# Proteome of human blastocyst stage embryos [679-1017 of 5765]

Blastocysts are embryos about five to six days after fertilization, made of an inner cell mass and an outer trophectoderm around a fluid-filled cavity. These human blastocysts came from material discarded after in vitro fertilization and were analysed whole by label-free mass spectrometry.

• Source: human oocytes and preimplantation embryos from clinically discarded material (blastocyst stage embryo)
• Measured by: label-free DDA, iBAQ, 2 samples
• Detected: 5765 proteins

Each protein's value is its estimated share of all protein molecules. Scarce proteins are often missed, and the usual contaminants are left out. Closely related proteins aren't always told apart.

rank	gene	protein_id	abundance (ppm)	seen_in
679	HSD17B12	Q53GQ0	140	2/2
680	COPS8	Q99627	140	2/2
681	DBI	P07108	140	2/2
682	HMOX1	P09601	140	2/2
683	PSMC1	P62191	140	2/2
684	PIN1	Q13526	140	2/2
685	TOP1MT	Q969P6	140	2/2
686	CAPZA2	P47755	140	2/2
687	HNRNPA0	Q13151	140	2/2
688	PITHD1	Q9GZP4	140	2/2
689	ATP6V1C1	P21283	140	2/2
690	CLDN6	P56747	130	2/2
691	TAF12	Q16514	130	2/2
692	SDF2L1	Q9HCN8	130	2/2
693	TBC1D5	Q92609	130	2/2
694	PAICS	P22234	130	2/2
695	PSMA5	P28066	130	2/2
696	ITGB1	P05556	130	2/2
697	IDI1	Q13907	130	2/2
698	PSMC4	P43686	130	2/2
699	MAGOH	P61326	130	2/2
700	PSMC2	P35998	130	2/2
701	NHLRC2	Q8NBF2	130	2/2
702	DNAJC3	Q13217	130	2/2
703	IPO5	O00410	130	2/2
704	DDX19B	Q9UMR2	130	2/2
705	DCTN2	Q13561	130	2/2
706	TXNL1	O43396	130	2/2
707	PSMB5	P28074	130	2/2
708	NUDT21	O43809	130	2/2
709	TARDBP	Q13148	130	2/2
710	ATP6V1A	P38606	130	2/2
711	MTCH2	Q9Y6C9	130	2/2
712	MIX23	Q4VC31	120	2/2
713	NSUN4	Q96CB9	120	2/2
714	PSMD4	P55036	120	2/2
715	EXOSC6	Q5RKV6	120	2/2
716	TIMM44	O43615	120	2/2
717	TAF5L	O75529	120	1/2
718	ACADVL	P49748	120	2/2
719	TAB2	Q9NYJ8	120	2/2
720	AKR7A2	O43488	120	2/2
721	PSMB7	Q99436	120	2/2
722	TECR	Q9NZ01	120	2/2
723	FAM151A	Q8WW52	120	2/2
724	AK2	P54819	120	2/2
725	TIMM10B	Q9Y5J6	120	1/2
726	PSMA2	P25787	120	2/2
727	CPOX	P36551	120	2/2
728	RPN2	P04844	120	2/2
729	FRAT2/FRAT1	O75474	120	2/2
730	ASF1A	Q9Y294	120	2/2
731	CDC37	Q16543	120	2/2
732	SMAP	O00193	120	2/2
733	ATP5PB	P24539	120	2/2
734	CDKN3	Q16667	120	2/2
735	TPD52L2	O43399	120	2/2
736	GSTK1	Q9Y2Q3	120	2/2
737	CTNNA1	P35221	120	2/2
738	HSPH1	Q92598	120	2/2
739	LAMTOR5	O43504	120	2/2
740	CSNK2A1	P68400	120	2/2
741	MACF1	Q9UPN3	120	2/2
742	DPP3	Q9NY33	120	2/2
743	SRRM2	Q9UQ35	120	2/2
744	SLC2A1	P11166	120	2/2
745	PRKCSH	P14314	120	2/2
746	SEC23A	Q15436	120	2/2
747	STXBP2	Q15833	120	2/2
748	CDC42	P60953	120	2/2
749	INPP1	P49441	120	2/2
750	PSMG3	Q9BT73	120	2/2
751	RPL34	P49207	120	2/2
752	SNX12	Q9UMY4	120	2/2
753	TMPO	P42166	110	2/2
754	RPN1	P04843	110	2/2
755	PIK3R2	O00459	110	2/2
756	MAP1S	Q66K74	110	2/2
757	MCM6	Q14566	110	2/2
758	LYRM4	Q9HD34	110	2/2
759	LAD1	O00515	110	2/2
760	ATG3	Q9NT62	110	2/2
761	FIS1	Q9Y3D6	110	2/2
762	SNRPA	P09012	110	2/2
763	CDV3	Q9UKY7	110	2/2
764	STRAP	Q9Y3F4	110	2/2
765	ATP5MF	P56134	110	2/2
766	SARS1	P49591	110	2/2
767	CYC1	P08574	110	2/2
768	GPRC5B	Q9NZH0	110	2/2
769	COPS7B	Q9H9Q2	110	2/2
770	DYNLRB1	Q9NP97	110	2/2
771	COX5A	P20674	110	2/2
772	SEC61B	P60468	110	2/2
773	ZBTB44	Q8NCP5	110	2/2
774	DES	P17661	110	2/2
775	SFN	P31947	110	2/2
776	DDT/DDTL	P30046	110	2/2
777	MATR3	P43243	110	2/2
778	KHSRP	Q92945	110	2/2
779	LSM4	Q9Y4Z0	110	2/2
780	S100A10	P60903	110	2/2
781	APMAP	Q9HDC9	110	2/2
782	ZP3	P21754	110	2/2
783	SRSF2	Q01130	110	2/2
784	LYPLA1	O75608	110	2/2
785	CDO1	Q16878	110	2/2
786	COMMD4	Q9H0A8	110	2/2
787	DNAJC13	O75165	110	2/2
788	TPST2	O60704	110	2/2
789	S100A11	P31949	100	2/2
790	BRIP1	Q9BX63	100	2/2
791	NCAPD3	P42695	100	2/2
792	KHDRBS1	Q07666	100	2/2
793	COPZ1	P61923	100	2/2
794	PSMD6	Q15008	100	2/2
795	IER3IP1	Q9Y5U9	100	2/2
796	CDC123	O75794	100	2/2
797	ACOT7	O00154	100	2/2
798	RHOG	P84095	100	2/2
799	KARS1	Q15046	100	2/2
800	DCXR	Q7Z4W1	100	2/2
801	CLTA	P09496	100	2/2
802	GPD2	P43304	100	2/2
803	MCM3	P25205	100	2/2
804	ZNF345	Q14585	100	2/2
805	GRIPAP1	Q4V328	99	2/2
806	ZNF518B	Q9C0D4	99	2/2
807	PABPC1	P11940	99	2/2
808	WARS1	P23381	99	2/2
809	PPA2	Q9H2U2	99	2/2
810	FAIM	Q9NVQ4	98	2/2
811	PSMD12	O00232	98	2/2
812	VAT1	Q99536	98	2/2
813	SCFD1	Q8WVM8	98	2/2
814	DDOST	P39656	97	2/2
815	DNAJC15	Q9Y5T4	97	2/2
816	SNX3	O60493	97	2/2
817	EIF3G	O75821	96	2/2
818	EIF2B4	Q9UI10	96	2/2
819	N4BP2L2	Q92802	96	1/2
820	EIF3I	Q13347	95	2/2
821	BTF3L4	Q96K17	95	2/2
822	RALB	P11234	95	2/2
823	ACP1	P24666	95	2/2
824	IQGAP1	P46940	95	2/2
825	TUBG1/TUBG2	P23258	94	2/2
826	WDFY1	Q8IWB7	94	2/2
827	NOP58	Q9Y2X3	94	2/2
828	RPS25	P62851	94	2/2
829	COPB1	P53618	94	2/2
830	ENTR1	Q96C92	94	2/2
831	EIF4A3	P38919	94	2/2
832	NAPA	P54920	94	2/2
833	GNA13	Q14344	94	2/2
834	TIMM13	Q9Y5L4	94	2/2
835	KRT19	P08727	93	2/2
836	RCN2	Q14257	93	2/2
837	TLE7	A0A1W2PR48	93	2/2
838	LSM8	O95777	93	2/2
839	EIF3B	P55884	93	2/2
840	HLA-A	P04439	93	2/2
841	EIF4H	Q15056	93	2/2
842	COPS6	Q7L5N1	93	2/2
843	SNX2	O60749	93	2/2
844	NARS1	O43776	92	2/2
845	TUBB6	Q9BUF5	92	2/2
846	HAT1	O14929	92	2/2
847	GJA1	P17302	92	2/2
848	PGRMC2	O15173	92	2/2
849	UBA6	A0AVT1	92	2/2
850	UBE2A	P49459	91	2/2
851	HIGD2A	Q9BW72	91	2/2
852	NPEPPS	P55786	91	2/2
853	EIF3C/EIF3CL	Q99613	91	2/2
854	UBA5	Q9GZZ9	91	2/2
855	PFDN6	O15212	91	2/2
856	CHCHD2/CHCHD2P9	Q9Y6H1	91	2/2
857	TBCB	Q99426	90	2/2
858	ABHD17A	Q96GS6	90	2/2
859	NDUFA5	Q16718	90	2/2
860	SF3A3	Q12874	89	2/2
861	POLR2I	P36954	89	2/2
862	PSMB1	P20618	88	2/2
863	MYO9B	Q13459	88	2/2
864	CALU	O43852	88	2/2
865	SNRPA1	P09661	88	2/2
866	CHP1	Q99653	88	2/2
867	NDUFAB1	O14561	88	2/2
868	ERCC6L2	Q5T890	88	2/2
869	SPCS1	Q9Y6A9	88	2/2
870	CLDN12	P56749	88	2/2
871	CNKSR2	Q8WXI2	88	2/2
872	PSMD2	Q13200	88	2/2
873	MRPL23	Q16540	88	2/2
874	KIAA1614	Q5VZ46	87	2/2
875	VTA1	Q9NP79	87	2/2
876	BUB3	O43684	87	2/2
877	RPS23	P62266	87	2/2
878	ADH5	P11766	87	2/2
879	HSPA1L	P34931	87	2/2
880	ATP6V1B2	P21281	87	2/2
881	SRSF6	Q13247	87	2/2
882	TUBGCP6	Q96RT7	86	2/2
883	SRSF10/SRSF12	O75494	86	2/2
884	ECHDC1	Q9NTX5	86	2/2
885	MGMT	P16455	86	2/2
886	RAB30	Q15771	86	2/2
887	NGFR	P08138	86	2/2
888	TIMM9	Q9Y5J7	85	2/2
889	PRMT1	Q99873	85	2/2
890	PARP1	P09874	85	2/2
891	CAPZB	P47756	85	2/2
892	CORO1C	Q9ULV4	85	2/2
893	CHMP5	Q9NZZ3	85	2/2
894	TAX1BP3	O14907	84	2/2
895	EIF4B	P23588	84	2/2
896	TPM4	P67936	84	2/2
897	DDA1	Q9BW61	83	1/2
898	CIAO2B	Q9Y3D0	83	2/2
899	MRPL47	Q9HD33	83	2/2
900	ACAA1	P09110	83	2/2
901	RPL24	P83731	83	2/2
902	GSS	P48637	83	2/2
903	RFC5	P40937	83	2/2
904	COMMD8	Q9NX08	82	2/2
905	GARS1	P41250	82	2/2
906	GPD1	P21695	82	2/2
907	IPO7	O95373	81	2/2
908	MACROH2A1	O75367	81	2/2
909	VAPA	Q9P0L0	81	2/2
910	PSMA3	P25788	81	2/2
911	SEPHS2	Q99611	81	2/2
912	NUP62	P37198	81	2/2
913	RER1	O15258	80	2/2
914	PAOX	Q6QHF9	80	2/2
915	PSMA4	P25789	80	2/2
916	HADHA	P40939	80	2/2
917	DISC1	Q9NRI5	79	2/2
918	ATP2A2	P16615	79	2/2
919	FARSA	Q9Y285	79	2/2
920	PSMC6	P62333	79	2/2
921	COX5B	P10606	79	2/2
922	ENY2	Q9NPA8	79	2/2
923	LMAN2	Q12907	79	2/2
924	CTSD	P07339	78	2/2
925	API5	Q9BZZ5	78	2/2
926	WDR12	Q9GZL7	78	2/2
927	PFKL	P17858	78	2/2
928	ALDH4A1	P30038	78	2/2
929	LLPH	Q9BRT6	78	2/2
930	ERLEC1	Q96DZ1	77	2/2
931	ARSK	Q6UWY0	77	2/2
932	ACLY	P53396	77	2/2
933	PPP2CA	P67775	77	2/2
934	MTHFD1	P11586	77	2/2
935	SRPRB	Q9Y5M8	76	2/2
936	DPH5	Q9H2P9	76	2/2
937	SPTAN1	Q13813	76	2/2
938	CHMP7	Q8WUX9	76	1/2
939	NUDCD2	Q8WVJ2	76	2/2
940	FXN	Q16595	76	2/2
941	PPIF	P30405	76	2/2
942	CNN3	Q15417	76	2/2
943	TPP1	O14773	76	2/2
944	UFM1	P61960	75	2/2
945	FBXO5	Q9UKT4	75	2/2
946	ARCN1	P48444	75	2/2
947	GART	P22102	75	2/2
948	SARS2	Q9NP81	75	2/2
949	STK11IP	Q8N1F8	74	2/2
950	NOP56	O00567	74	2/2
951	MCM4	P33991	74	2/2
952	SEL1L	Q9UBV2	74	2/2
953	PFKP	Q01813	74	2/2
954	DPF1	Q92782	73	2/2
955	COX6B1	P14854	73	2/2
956	EIF5	P55010	73	2/2
957	PFDN5	Q99471	73	2/2
958	COPE	O14579	72	2/2
959	LZIC	Q8WZA0	72	2/2
960	TMEM38B	Q9NVV0	72	2/2
961	SBDS	Q9Y3A5	72	2/2
962	GALK1	P51570	72	2/2
963	DYNC1H1	Q14204	72	2/2
964	TSTD1	Q8NFU3	72	2/2
965	TMEM109	Q9BVC6	72	2/2
966	ATP1B3	P54709	72	2/2
967	ICAM1	P05362	71	2/2
968	NDUFS3	O75489	71	2/2
969	FBL	P22087	71	2/2
970	EP400	Q96L91	71	2/2
971	L3MBTL2	Q969R5	71	2/2
972	LMNA	P02545	71	2/2
973	JUP	P14923	71	2/2
974	CISD2	Q8N5K1	70	2/2
975	DPCD	Q9BVM2	70	2/2
976	DNAJA3	Q96EY1	70	2/2
977	LONP1	P36776	70	2/2
978	LRRC47	Q8N1G4	70	2/2
979	SUCLG1	P53597	70	2/2
980	SRSF5	Q13243	70	2/2
981	NCEH1	Q6PIU2	70	2/2
982	HADHB	P55084	70	2/2
983	G3BP2	Q9UN86	70	2/2
984	LMCD1	Q9NZU5	70	2/2
985	DAD1	P61803	70	2/2
986	UBE2I	P63279	69	2/2
987	MRPL58	Q14197	69	2/2
988	DYNC1I2	Q13409	69	2/2
989	EIF2S2	P20042	69	2/2
990	BICD2	Q8TD16	69	2/2
991	MAPK1	P28482	69	2/2
992	BNC2	Q6ZN30	69	2/2
993	ANP32B	Q92688	69	2/2
994	MTR	Q99707	69	2/2
995	SKIC8	Q9GZS3	69	2/2
996	ESD	P10768	69	2/2
997	EIF3D	O15371	69	2/2
998	BRIX1	Q8TDN6	69	2/2
999	CHRAC1	Q9NRG0	69	1/2
1000	GPT2	Q8TD30	69	2/2
1001	MAT2B	Q9NZL9	69	2/2
1002	CLTB	P09497	68	2/2
1003	EPRS1	P07814	68	2/2
1004	LETM1	O95202	68	2/2
1005	LGALS3BP	Q08380	68	2/2
1006	KRAS	P01116	68	2/2
1007	STX12	Q86Y82	68	2/2
1008	ANP32E	Q9BTT0	68	2/2
1009	PSMB6	P28072	68	2/2
1010	ACTR2	P61160	68	2/2
1011	PDAP1	Q13442	67	2/2
1012	CLDN3	O15551	67	2/2
1013	ANXA11	P50995	67	2/2
1014	EIF4G1	Q04637	67	2/2
1015	ESRP1	Q6NXG1	67	2/2
1016	PFDN1	O60925	67	2/2
1017	NLRP14	Q86W24	66	2/2